## Endogenous peptides in the mouse hypothalamus

Naturally occurring peptides were extracted from a small frozen section of hypothalamus taken from one mouse. The tissue was homogenized in a denaturing urea and thiourea solution with protease inhibitors so that peptides present in the tissue were captured without further digestion, then analysed by LC-MS/MS. Each row is the precursor protein from which the detected peptides derive. The hypothalamus contains many neurosecretory cell groups that cut larger precursors into active neuropeptides and hormones.

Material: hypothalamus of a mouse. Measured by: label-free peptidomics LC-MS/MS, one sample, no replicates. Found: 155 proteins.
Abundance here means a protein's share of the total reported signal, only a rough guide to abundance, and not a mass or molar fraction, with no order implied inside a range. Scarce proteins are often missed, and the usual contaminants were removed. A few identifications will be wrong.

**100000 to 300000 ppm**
* Tmsb10 – Thymosin beta-10
* Tmsb4x – Thymosin beta-4

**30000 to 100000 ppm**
* Avp – Vasopressin-neurophysin 2-copeptin
* Cox7a2 – Cytochrome c oxidase subunit 7A2, mitochondrial
* Cox7c – Cytochrome c oxidase subunit 7C, mitochondrial
* Mbp – Myelin basic protein
* Pcsk1n – ProSAAS
* Scg2 – Secretogranin-2

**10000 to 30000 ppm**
* Npy – Pro-neuropeptide Y
* Sst – Somatostatin
* Vgf – Neurosecretory protein VGF

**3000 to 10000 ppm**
* Cbln1 – Cerebellin-1
* Cbln2 – Cerebellin-2
* Cck – Cholecystokinin
* Chga – Chromogranin-A
* Chgb – Secretogranin-1
* Dpysl2 – Dihydropyrimidinase-related protein 2
* Gal – Galanin peptides
* Gapdh – Glyceraldehyde-3-phosphate dehydrogenase
* Hist2h2aa1 – Histone H2A type 2-A
* Penk – Proenkephalin-A
* Pomc – Pro-opiomelanocortin
* Scg3 – Secretogranin-3
* Stxbp1 – Syntaxin-binding protein 1
* Tac1 – Protachykinin-1
* Trh – Pro-thyrotropin-releasing hormone

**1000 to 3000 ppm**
* Atp5f1a – ATP synthase F(1) complex subunit alpha, mitochondrial
* Atp5po – ATP synthase peripheral stalk subunit OSCP, mitochondrial
* Atp6v1b2 – V-type proton ATPase subunit B, brain isoform
* Cartpt – Cocaine- and amphetamine-regulated transcript protein
* Caskin1 – Caskin-1
* Cbln4 – Cerebellin-4
* Cd99l2 – CD99 antigen-like protein 2
* Cnp – 2',3'-cyclic-nucleotide 3'-phosphodiesterase
* Cox4i1 – Cytochrome c oxidase subunit 4 isoform 1, mitochondrial
* Crmp1 – Dihydropyrimidinase-related protein 1
* Cst3 – Cystatin-C
* Dnajc5 – DnaJ homolog subfamily C member 5
* Eif4h – Eukaryotic translation initiation factor 4H
* Ghrh – Somatoliberin
* Glul – Glutamine synthetase
* H2aj – Histone H2A.J
* H2ax – Histone H2AX
* H4c1 – Histone H4
* Hcrt – Hypocretin neuropeptide precursor
* Nrgn – Neurogranin
* Pdyn – Proenkephalin-B
* Phb2 – Prohibitin-2
* Pmch – Pro-MCH
* Pnoc – Prepronociceptin
* Ppp1r1b – Protein phosphatase 1 regulatory subunit 1B
* Rpl38 – Large ribosomal subunit protein eL38
* Rps27a – Ubiquitin-ribosomal protein eS31 fusion protein
* Scg5 – Neuroendocrine protein 7B2
* Syn1 – Synapsin-1
* Tagln3 – Transgelin-3
* Uba52 – Ubiquitin-ribosomal protein eL40 fusion protein
* Ubb – Polyubiquitin-B
* Ubc – Polyubiquitin-C
* Vim – Vimentin

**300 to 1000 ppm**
* Adcyap1 – Pituitary adenylate cyclase-activating polypeptide
* Atp6v1h – V-type proton ATPase subunit H
* Bcas1 – Breast carcinoma-amplified sequence 1 homolog
* Cfl1 – Cofilin-1
* Cs – Citrate synthase, mitochondrial
* Ctsd – Cathepsin D
* Cyc1 – Cytochrome c1, heme protein, mitochondrial
* Dpysl5 – Dihydropyrimidinase-related protein 5
* Gfap – Glial fibrillary acidic protein
* Gstp1 – Glutathione S-transferase P 1
* Gstp2 – Glutathione S-transferase P 2
* H2ac20 – Histone H2A type 2-C
* H2bc4 – Histone H2B type 1-C/E/G
* H2bc7 – Histone H2B type 1-F/J/L
* H2bc9 – Histone H2B type 1-H
* H3-3a – Histone H3.3
* H3-5 – Histone H3.3C
* H3c1 – Histone H3.1
* H3c2 – Histone H3.2
* Hk1 – Hexokinase-1
* Jpt1 – Jupiter microtubule associated homolog 1
* Lgi1 – Leucine-rich glioma-inactivated protein 1
* Ndufa4 – Cytochrome c oxidase subunit NDUFA4
* Nts – Neurotensin/neuromedin N
* Pcp4 – Calmodulin regulator protein PCP4
* Pcsk2 – Neuroendocrine convertase 2
* Pkm – Pyruvate kinase PKM
* Ppp1cb – Serine/threonine-protein phosphatase PP1-beta catalytic subunit
* Ptprn – Receptor-type tyrosine-protein phosphatase-like N
* Rtn1 – Reticulon-1
* Septin5 – Septin-5
* Sirpa – Tyrosine-protein phosphatase non-receptor type substrate 1
* Slc17a6 – Vesicular glutamate transporter 2
* Sncb – Beta-synuclein
* Syn2 – Synapsin-2
* Tppp – Tubulin polymerization-promoting protein
* Zwint – Outer kinetochore KNL1 complex subunit ZWINT

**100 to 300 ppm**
* Aldoa – Fructose-bisphosphate aldolase A
* Atp5pf – ATP synthase peripheral stalk subunit F6, mitochondrial
* Bin1 – Myc box-dependent-interacting protein 1
* Calm1 – Calmodulin-1
* Calm2 – Calmodulin-2
* Calm3 – Calmodulin-3
* Cox6a1 – Cytochrome c oxidase subunit 6A1, mitochondrial
* Cox7b – Cytochrome c oxidase subunit 7B, mitochondrial
* Crh – Corticoliberin
* Dbi – Acyl-CoA-binding protein
* Galnt16 – Polypeptide N-acetylgalactosaminyltransferase 16
* Grp – Gastrin-releasing peptide
* H2ac15 – Histone H2A type 1-K
* Hnrnpa1 – Heterogeneous nuclear ribonucleoprotein A1
* Hnrnpa2b1 – Heterogeneous nuclear ribonucleoproteins A2/B1
* Hnrnpl – Heterogeneous nuclear ribonucleoprotein L
* Mtpn – Myotrophin
* Ndufab1 – Acyl carrier protein, mitochondrial
* Ndufb1 – NADH dehydrogenase [ubiquinone] 1 beta subcomplex subunit 1
* Nps – Neuropeptide S
* Pcsk1 – Neuroendocrine convertase 1
* Rpl7 – Large ribosomal subunit protein uL30
* Sh3gl2 – Endophilin-A1
* Slc25a11 – Mitochondrial 2-oxoglutarate/malate carrier protein
* Slc32a1 – Vesicular inhibitory amino acid transporter
* Stmn1 – Stathmin
* Tagln – Transgelin
* Tomm20 – Mitochondrial import receptor subunit TOM20 homolog
* Tppp3 – Tubulin polymerization-promoting protein family member 3

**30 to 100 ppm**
* Adam10 – Disintegrin and metalloproteinase domain-containing protein 10
* Atox1 – Copper transport protein ATOX1
* Atp5f1e – ATP synthase F(1) complex subunit epsilon, mitochondrial
* Atp5pb – ATP synthase peripheral stalk subunit b, mitochondrial
* Clasp2 – CLIP-associating protein 2
* Cldn11 – Claudin-11
* Dpysl3 – Dihydropyrimidinase-related protein 3
* Evi2a – Protein EVI2A
* Gaa – Lysosomal alpha-glucosidase
* Gdap1 – Ganglioside-induced differentiation-associated protein 1
* Gng12 – Guanine nucleotide-binding protein G(I)/G(S)/G(O) subunit gamma-12
* Hadhb – Trifunctional enzyme subunit beta, mitochondrial
* Hist1h2af – Histone H2A type 1-F
* Hmgn1 – Non-histone chromosomal protein HMG-14
* Igfbp5 – Insulin-like growth factor-binding protein 5
* Khdrbs1 – KH domain-containing, RNA-binding, signal transduction-associated protein 1
* Matr3 – Matrin-3
* Mecp2 – Methyl-CpG-binding protein 2
* Prnp – Major prion protein
* Ptprn2 – Receptor-type tyrosine-protein phosphatase N2
* Rpl6 – Large ribosomal subunit protein eL6
* Serpine2 – Glia-derived nexin
* Snap25 – Synaptosomal-associated protein 25
* Ywhag – 14-3-3 protein gamma

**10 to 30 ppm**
* Hmgn2 – Non-histone chromosomal protein HMG-17
* Rps19 – Small ribosomal subunit protein eS19
* Septin6 – Septin-6
* Wdr7 – WD repeat-containing protein 7

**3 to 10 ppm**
* Rap1gap2 – Rap1 GTPase-activating protein 2

Besides the very abundant thymosin beta peptides, the list is rich in hypothalamic neuropeptide precursors: vasopressin, neuropeptide Y, somatostatin, galanin, pro-opiomelanocortin, TRH, GHRH, hypocretin (orexin), pro-MCH and CART. Granin-family and processing-related proteins such as secretogranins, chromogranins, VGF, ProSAAS and 7B2 are also prominent, as expected for tissue rich in secretory granules. Values are shares of the total peptide signal in a single sample from one mouse, not amounts. Because the signal comes from peptide fragments, rank reflects peptide yield and not protein abundance. Some rows, such as cytochrome c oxidase subunits and histones, likely represent small proteins or breakdown fragments and not signalling peptides.